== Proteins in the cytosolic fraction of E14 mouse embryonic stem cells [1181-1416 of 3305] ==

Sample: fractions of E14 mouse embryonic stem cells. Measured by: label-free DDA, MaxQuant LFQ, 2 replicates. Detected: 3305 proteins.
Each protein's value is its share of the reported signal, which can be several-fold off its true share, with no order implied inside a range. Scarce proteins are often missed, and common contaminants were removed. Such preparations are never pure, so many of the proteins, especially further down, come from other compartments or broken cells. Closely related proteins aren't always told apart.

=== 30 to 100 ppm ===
* Acaa2, 3-ketoacyl-CoA thiolase, mitochondrial [usual location: mitochondrion]
* Acin1, Apoptotic chromatin condensation inducer in the nucleus [usual location: nucleus and nucleoplasm]
* Aco1, Cytoplasmic aconitate hydratase [usual location: cytoplasm and cytosol]
* Acot7, Cytosolic acyl coenzyme A thioester hydrolase [usual location: cytoplasm and cytosol]
* Acot9/Acot10, Acyl-coenzyme A thioesterase 9, mitochondrial [usual location: mitochondrion]
* Acp1, Low molecular weight phosphotyrosine protein phosphatase [usual location: cytoplasm]
* Acsl3, Fatty acid CoA ligase Acsl3 [usual location: mitochondrion and peroxisome]
* Adprh, ADP-ribosylhydrolase ARH1
* Ago2, Protein argonaute-2 [usual location: cytoplasm and p-body]
* Ak4, Adenylate kinase 4, mitochondrial [usual location: mitochondrion]
* Aldh18a1, Delta-1-pyrroline-5-carboxylate synthase [usual location: mitochondrion]
* Ankrd17, Ankyrin repeat domain-containing protein 17 [usual location: cytoplasm and nucleus]
* Ap1g1, AP-1 complex subunit gamma-1 [usual location: Golgi and cytoplasmic vesicle]
* Arhgef1, Rho guanine nucleotide exchange factor 1 [usual location: cytoplasm and membrane]
* Armc6, Armadillo repeat-containing protein 6
* Arpc5, Actin-related protein 2/3 complex subunit 5 [usual location: cytoplasm and cytoskeleton]
* Atl2, Atlastin-2 [usual location: endoplasmic reticulum]
* Atp5mg, ATP synthase F(0) complex subunit g, mitochondrial [usual location: mitochondrion]
* Atp6v1e1, V-type proton ATPase subunit E 1 [usual location: apical cell membrane and cytoplasmic vesicle]
* Atp6v1g1, V-type proton ATPase subunit G 1 [usual location: apical cell membrane]
* Atp6v1h, V-type proton ATPase subunit H [usual location: cytoplasmic vesicle and clathrin-coated vesicle membrane]
* Banf1, Barrier-to-autointegration factor [usual location: nucleus and chromosome]
* Bccip, BRCA2 and CDKN1A-interacting protein [usual location: nucleus and cytoplasm]
* Bckdha, 2-oxoisovalerate dehydrogenase subunit alpha, mitochondrial [usual location: mitochondrion]
* Blvrb, Flavin reductase (NADPH) [usual location: cytoplasm]
* Bola2, BolA-like protein 2 [usual location: cytoplasm and nucleus]
* Brix1, Ribosome biogenesis protein BRX1 homolog [usual location: nucleus and nucleolus]
* Bysl, Bystin [usual location: cytoplasm and nucleus]
* Casp3, Caspase-3 [usual location: cytoplasm]
* Cbx5, Chromobox protein homolog 5 [usual location: nucleus and chromosome]
* Ccar2, Cell cycle and apoptosis regulator protein 2 [usual location: nucleus and cytoplasm]
* Ccdc43, Coiled-coil domain-containing protein 43
* Cd2ap, CD2-associated protein [usual location: cytoplasm and cytoskeleton]
* Cdc23, Cell division cycle protein 23 homolog
* Cdk12, Cyclin-dependent kinase 12 [usual location: nucleus]
* Cdk2, Cyclin-dependent kinase 2 [usual location: cytoplasm and cytoskeleton]
* Celf1, CUGBP Elav-like family member 1 [usual location: nucleus and cytoplasm]
* Cherp, Calcium homeostasis endoplasmic reticulum protein [usual location: cytoplasm and perinuclear region]
* Ckap4, Cytoskeleton-associated protein 4 [usual location: endoplasmic reticulum and cell membrane]
* Clpx, ATP-dependent clpX-like chaperone, mitochondrial [usual location: mitochondrion]
* Cmpk1, UMP-CMP kinase [usual location: nucleus and cytoplasm]
* Cnn2, Calponin-2
* Col18a1, Collagen alpha-1(XVIII) chain [usual location: secreted and extracellular space]
* Cpne1, Copine-1 [usual location: nucleus and cytoplasm]
* Cpsf1, Cleavage and polyadenylation specificity factor subunit 1 [usual location: nucleus and nucleoplasm]
* Crip2, Cysteine-rich protein 2
* Crk, Adapter molecule crk [usual location: cytoplasm and cell membrane]
* Crkl, Crk-like protein
* Csnk2a2, Casein kinase II subunit alpha' [usual location: nucleus and cytoplasm]
* Ctsb, Cathepsin B [usual location: lysosome and melanosome]
* Cul3, Cullin-3 [usual location: nucleus and Golgi]
* Cul5, Cullin-5 [usual location: nucleus]
* Cwc27, Spliceosome-associated protein CWC27 homolog [usual location: nucleus]
* Cyb5b, Cytochrome b5 type B [usual location: mitochondrion]
* Dctn1, Dynactin subunit 1 [usual location: cytoplasm and cytoskeleton]
* Ddah2, Putative hydrolase DDAH2 [usual location: cytoplasm and mitochondrion]
* Ddi2, Protein DDI1 homolog 2 [usual location: cytoplasm and cytosol]
* Dhx29, ATP-dependent RNA helicase DHX29 [usual location: cytoplasm]
* Dlgap5, Disks large-associated protein 5 [usual location: nucleus and cytoplasm]
* Dlst, Dihydrolipoyllysine-residue succinyltransferase component of 2-oxoglutarate dehydrogenase complex, mitochondrial [usual location: mitochondrion and nucleus]
* Dnajb11, DnaJ homolog subfamily B member 11 [usual location: endoplasmic reticulum]
* Dnajc21, DnaJ homolog subfamily C member 21 [usual location: cytoplasm and nucleus]
* Dnm2, Dynamin-2 [usual location: cytoplasm and cytoskeleton]
* Dnmt3l, DNA (cytosine-5)-methyltransferase 3-like [usual location: nucleus]
* Drg2, Developmentally-regulated GTP-binding protein 2 [usual location: nucleus and cytoplasm]
* Dus3l, tRNA-dihydrouridine(47) synthase [NAD(P)(+)]-like
* Dynlrb1, Dynein light chain roadblock-type 1 [usual location: cytoplasm and cytoskeleton]
* Ebna1bp2, Probable rRNA-processing protein EBP2 [usual location: nucleus and nucleolus]
* Echs1, Enoyl-CoA hydratase, mitochondrial [usual location: mitochondrion]
* Eed, Polycomb protein EED [usual location: nucleus and chromosome]
* Eif4a2, Eukaryotic initiation factor 4A-II
* Ephx2, Bifunctional epoxide hydrolase 2 [usual location: cytoplasm and peroxisome]
* Eps15l1, Epidermal growth factor receptor substrate 15-like 1 [usual location: cell membrane and nucleus]
* Exosc2, Exosome complex component RRP4 [usual location: cytoplasm and nucleus]
* Exosc5, Exosome complex component RRP46 [usual location: nucleus and nucleolus]
* Exosc7, Exosome complex exonuclease RRP42 [usual location: nucleus and nucleolus]
* Ezh2, Histone-lysine N-methyltransferase EZH2 [usual location: nucleus and chromosome]
* Faf1, FAS-associated factor 1 [usual location: nucleus]
* Fam136a, Protein FAM136A
* Fip1l1, Pre-mRNA 3'-end-processing factor FIP1 [usual location: nucleus]
* Fnta, Protein farnesyltransferase/geranylgeranyltransferase type-1 subunit alpha
* Gab1, GRB2-associated-binding protein 1
* Gabpa, GA-binding protein alpha chain [usual location: nucleus]
* Gga2, ADP-ribosylation factor-binding protein GGA2 [usual location: Golgi and endosome membrane]
* Gigyf2, GRB10-interacting GYF protein 2
* Gnb1, Guanine nucleotide-binding protein G(I)/G(S)/G(T) subunit beta-1
* Gnl1, Guanine nucleotide-binding protein-like 1
* Gpd2, Glycerol-3-phosphate dehydrogenase, mitochondrial [usual location: mitochondrion]
* Gtf2e1, General transcription factor IIE subunit 1 [usual location: nucleus]
* Gtf2f2, General transcription factor IIF subunit 2 [usual location: nucleus]
* Gtpbp1, GTP-binding protein 1 [usual location: cytoplasm]
* H1-5, Histone H1.5 [usual location: nucleus and chromosome]
* Hadhb, Trifunctional enzyme subunit beta, mitochondrial [usual location: mitochondrion and endoplasmic reticulum]
* Hdac2, Histone deacetylase 2 [usual location: nucleus and cytoplasm]
* Hdgfl2, Hepatoma-derived growth factor-related protein 2 [usual location: cytoplasm and nucleus]
* Herc4, Probable E3 ubiquitin-protein ligase HERC4 [usual location: cytoplasm and cytosol]
* Hexb, Beta-hexosaminidase subunit beta [usual location: lysosome and cytoplasmic vesicle]
* Hirip3, HIRA-interacting protein 3 [usual location: nucleus]
* Hmbs, Porphobilinogen deaminase [usual location: cytoplasm and cytosol]
* Hnrnpdl, Heterogeneous nuclear ribonucleoprotein D-like [usual location: nucleus and cytoplasm]
* Hsd17b10, 3-hydroxyacyl-CoA dehydrogenase type-2 [usual location: mitochondrion]
* Hspbap1, HSPB1-associated protein 1 [usual location: cytoplasm]
* Hypk, Huntingtin-interacting protein K [usual location: nucleus and cytoplasm]
* Ifitm3, Interferon-induced transmembrane protein 3 [usual location: cell membrane and late endosome membrane]
* Igf2bp2, Insulin-like growth factor 2 mRNA-binding protein 2 [usual location: nucleus and cytoplasm]
* Ik, Protein Red [usual location: nucleus and nucleoplasm]
* Immt, MICOS complex subunit Mic60 [usual location: mitochondrion]
* Ints3, Integrator complex subunit 3 [usual location: nucleus and cytoplasm]
* Lactb2, Endoribonuclease LACTB2 [usual location: mitochondrion]
* Lamb1, Laminin subunit beta-1 [usual location: secreted and extracellular space]
* Lamp1, Lysosome-associated membrane glycoprotein 1 [usual location: lysosome and endosome membrane]
* Larp7, La-related protein 7 [usual location: nucleus and nucleoplasm]
* Leo1, RNA polymerase-associated protein LEO1 [usual location: nucleus]
* Lman1, Protein ERGIC-53 [usual location: endoplasmic reticulum and Golgi]
* Lsm12, Protein LSM12 [usual location: cytoplasm]
* Lsm2, U6 snRNA-associated Sm-like protein LSm2 [usual location: nucleus]
* Lsm3, U6 snRNA-associated Sm-like protein LSm3 [usual location: nucleus]
* Lsm7, U6 snRNA-associated Sm-like protein LSm7 [usual location: nucleus]
* Mapk3, Mitogen-activated protein kinase 3 [usual location: cytoplasm and nucleus]
* Marcks, Myristoylated alanine-rich C-kinase substrate [usual location: cell membrane and cytoplasm]
* Mcmbp, Mini-chromosome maintenance complex-binding protein [usual location: nucleus]
* Me2, NAD-dependent malic enzyme, mitochondrial [usual location: mitochondrion]
* Mmut, Methylmalonyl-CoA mutase, mitochondrial [usual location: mitochondrion and cytoplasm]
* Msto1, Protein misato homolog 1 [usual location: mitochondrion and cytoplasm]
* Mt2, Metallothionein-2
* Mtatp8, ATP synthase F(0) complex subunit 8 [usual location: mitochondrion]
* Mthfd2, Bifunctional methylenetetrahydrofolate dehydrogenase/cyclohydrolase, mitochondrial [usual location: mitochondrion]
* Mvd, Diphosphomevalonate decarboxylase [usual location: cytoplasm]
* Myl12b/Myl9, Myosin regulatory light chain 12B
* Nae1, NEDD8-activating enzyme E1 regulatory subunit [usual location: cell membrane]
* Nat10, RNA cytidine acetyltransferase [usual location: nucleus and nucleolus]
* Ncaph, Condensin complex subunit 2 [usual location: nucleus and cytoplasm]
* Ndufa4, Cytochrome c oxidase subunit NDUFA4 [usual location: mitochondrion]
* Nfatc2ip, NFATC2-interacting protein [usual location: nucleus and cytoplasm]
* Nfu1, NFU1 iron-sulfur cluster scaffold homolog, mitochondrial [usual location: mitochondrion and cytoplasm]
* Nif3l1, NIF3-like protein 1 [usual location: cytoplasm and nucleus]
* Nras, GTPase NRas [usual location: cell membrane and Golgi]
* Nt5c, 5'(3')-deoxyribonucleotidase, cytosolic type [usual location: cytoplasm]
* Nub1, NEDD8 ultimate buster 1 [usual location: nucleus]
* Nucb1, Nucleobindin-1 [usual location: Golgi and cytoplasm]
* Nup107, Nuclear pore complex protein Nup107 [usual location: nucleus and nuclear pore complex]
* Nup37, Nucleoporin Nup37 [usual location: chromosome and centromere]
* Nup43, Nucleoporin Nup43 [usual location: chromosome and centromere]
* Nup50, Nuclear pore complex protein Nup50 [usual location: nucleus and nuclear pore complex]
* Nup88, Nuclear pore complex protein Nup88 [usual location: nucleus and nuclear pore complex]
* Nvl, Nuclear valosin-containing protein-like [usual location: nucleus and nucleolus]
* Pafah1b3, Platelet-activating factor acetylhydrolase IB subunit alpha1 [usual location: cytoplasm]
* Papola, Poly(A) polymerase alpha [usual location: nucleus]
* Pck2, Phosphoenolpyruvate carboxykinase [GTP], mitochondrial [usual location: mitochondrion]
* Pdcl3, Phosducin-like protein 3 [usual location: cytoplasm and perinuclear region]
* Pgrmc1, Membrane-associated progesterone receptor component 1 [usual location: microsome membrane and endoplasmic reticulum]
* Phax, Phosphorylated adapter RNA export protein [usual location: nucleus and nucleoplasm]
* Plk1, Serine/threonine-protein kinase PLK1 [usual location: nucleus and chromosome]
* Pmpca, Mitochondrial-processing peptidase subunit alpha [usual location: mitochondrion]
* Pola2, DNA polymerase alpha subunit B [usual location: nucleus]
* Polr1b, DNA-directed RNA polymerase I subunit RPA2 [usual location: nucleus and nucleolus]
* Polr2c, DNA-directed RNA polymerase II subunit RPB3 [usual location: nucleus]
* Ppih, Peptidyl-prolyl cis-trans isomerase H [usual location: nucleus and cytoplasm]
* Ppm1a, Protein phosphatase 1A [usual location: nucleus and cytoplasm]
* Ppp1cb, Serine/threonine-protein phosphatase PP1-beta catalytic subunit [usual location: cytoplasm and nucleus]
* Ppp1cc, Serine/threonine-protein phosphatase PP1-gamma catalytic subunit [usual location: cytoplasm and nucleus]
* Ppp1r8, Nuclear inhibitor of protein phosphatase 1 [usual location: nucleus]
* Ppp4r2, Serine/threonine-protein phosphatase 4 regulatory subunit 2 [usual location: cytoplasm and cytoskeleton]
* Ppwd1, Peptidylprolyl isomerase domain and WD repeat-containing protein 1 [usual location: nucleus]
* Prdx3, Thioredoxin-dependent peroxide reductase, mitochondrial [usual location: mitochondrion and cytoplasm]
* Prdx5, Peroxiredoxin-5, mitochondrial [usual location: mitochondrion and cytoplasm]
* Prmt7, Protein arginine N-methyltransferase 7 [usual location: cytoplasm and cytosol]
* Prpf40a, Pre-mRNA-processing factor 40 homolog A [usual location: nucleus]
* Prrc2a, Protein PRRC2A [usual location: cytoplasm and nucleus]
* Ptcd3, Small ribosomal subunit protein mS39 [usual location: mitochondrion]
* Ptgr1, Prostaglandin reductase 1 [usual location: cytoplasm]
* Ptpa, Serine/threonine-protein phosphatase 2A activator [usual location: cytoplasm and nucleus]
* Ptpn23, Tyrosine-protein phosphatase non-receptor type 23 [usual location: nucleus and cytoplasm]
* Pum1, Pumilio homolog 1 [usual location: cytoplasm and p-body]
* Pus7, Pseudouridylate synthase 7 homolog [usual location: nucleus]
* Pycr3, Pyrroline-5-carboxylate reductase 3 [usual location: cytoplasm]
* Rab18, Ras-related protein Rab-18 [usual location: endoplasmic reticulum and Golgi]
* Rab1b, Ras-related protein Rab-1B [usual location: cytoplasm and membrane]
* Rabggta, Geranylgeranyl transferase type-2 subunit alpha
* Rbm17, Splicing factor 45 [usual location: nucleus]
* Rbm27, RNA-binding protein 27 [usual location: cytoplasm and nucleus]
* Rbpms, RNA-binding protein with multiple splicing [usual location: nucleus and cytoplasm]
* Rbx1, E3 ubiquitin-protein ligase RBX1 [usual location: cytoplasm and nucleus]
* Rpap3, RNA polymerase II-associated protein 3
* Rpp30, Ribonuclease P protein subunit p30 [usual location: nucleus and nucleolus]
* S100a6, Protein S100-A6 [usual location: nucleus and cytoplasm]
* Sdad1, Protein SDA1 homolog [usual location: nucleus and nucleolus]
* Sec23b, Protein transport protein Sec23B [usual location: cytoplasmic vesicle and copii-coated vesicle membrane]
* Sec61a1, Protein transport protein Sec61 subunit alpha isoform 1 [usual location: endoplasmic reticulum]
* Sf3a2, Splicing factor 3A subunit 2 [usual location: nucleus]
* Sfr1, Swi5-dependent recombination DNA repair protein 1 homolog [usual location: nucleus]
* Slc2a1, Solute carrier family 2, facilitated glucose transporter member 1 [usual location: cell membrane and photoreceptor inner segment]
* Sltm, SAFB-like transcription modulator [usual location: nucleus]
* Smndc1, Survival of motor neuron-related-splicing factor 30 [usual location: nucleus and cajal body]
* Smyd5, Protein-lysine N-trimethyltransferase SMYD5 [usual location: cytoplasm]
* Snrpb2, U2 small nuclear ribonucleoprotein B'' [usual location: nucleus]
* Snrpc, U1 small nuclear ribonucleoprotein C [usual location: nucleus]
* Snrpf, Small nuclear ribonucleoprotein F [usual location: cytoplasm and cytosol]
* Snrpg, Small nuclear ribonucleoprotein G [usual location: cytoplasm and cytosol]
* Sqstm1, Sequestosome-1 [usual location: cytoplasmic vesicle and autophagosome]
* Srp54, Signal recognition particle subunit SRP54 [usual location: nucleus and cytoplasm]
* Ssbp1, Single-stranded DNA-binding protein, mitochondrial [usual location: mitochondrion]
* Stat3, Signal transducer and activator of transcription 3 [usual location: cytoplasm and nucleus]
* Stmn2, Stathmin-2 [usual location: cytoplasm and perinuclear region]
* Stoml2, Stomatin-like protein 2, mitochondrial [usual location: cell membrane and mitochondrion]
* Stt3a, Dolichyl-diphosphooligosaccharide--protein glycosyltransferase subunit STT3A [usual location: endoplasmic reticulum]
* Tbca, Tubulin-specific chaperone A [usual location: cytoplasm and cytoskeleton]
* Tbcb, Tubulin-folding cofactor B [usual location: cytoplasm and cytoskeleton]
* Tbl1x, F-box-like/WD repeat-containing protein TBL1X [usual location: nucleus]
* Tbrg4, FAST kinase domain-containing protein 4 [usual location: mitochondrion]
* Tigar, Fructose-2,6-bisphosphatase TIGAR [usual location: cytoplasm and nucleus]
* Timm8a1, Mitochondrial import inner membrane translocase subunit Tim8 A [usual location: mitochondrion]
* Tjp1, Tight junction protein 1 [usual location: cell membrane and cell junction]
* Tmsb10, Thymosin beta-10 [usual location: cytoplasm and cytoskeleton]
* Tpd52, Tumor protein D52
* Trmt1, tRNA (guanine(26)-N(2))-dimethyltransferase [usual location: mitochondrion and nucleus]
* Tsfm, Elongation factor Ts, mitochondrial [usual location: mitochondrion]
* Ttc1, Tetratricopeptide repeat protein 1
* Tubb3, Tubulin beta-3 chain [usual location: cytoplasm and cytoskeleton]
* Txndc12, Thioredoxin domain-containing protein 12 [usual location: endoplasmic reticulum]
* Tyms, Thymidylate synthase [usual location: nucleus and cytoplasm]
* Ubqln2, Ubiquilin-2 [usual location: cytoplasm and nucleus]
* Ubqln4, Ubiquilin-4 [usual location: nucleus and cytoplasm]
* Ubxn7, UBX domain-containing protein 7 [usual location: nucleus]
* Uck2, Uridine-cytidine kinase 2
* Ufm1, Ubiquitin-fold modifier 1 [usual location: nucleus and cytoplasm]
* Usp28, Ubiquitin carboxyl-terminal hydrolase 28 [usual location: nucleus and nucleoplasm]
* Vps29, Vacuolar protein sorting-associated protein 29 [usual location: cytoplasm and membrane]
* Wdr82, WD repeat-containing protein 82 [usual location: nucleus and chromosome]
* Yap1, Transcriptional coactivator YAP1 [usual location: cytoplasm and nucleus]
* Ykt6, Synaptobrevin homolog YKT6 [usual location: cytoplasm and cytosol]
* Zc3hc1, Zinc finger C3HC-type protein 1 [usual location: nucleus]
* Zcchc8, Zinc finger CCHC domain-containing protein 8 [usual location: nucleus and nucleoplasm]
* Zpr1, Zinc finger protein ZPR1 [usual location: nucleus and cytoplasm]
* Zwint, Outer kinetochore KNL1 complex subunit ZWINT [usual location: nucleus and chromosome]
* Zyx, Zyxin [usual location: cytoplasm and cytoskeleton]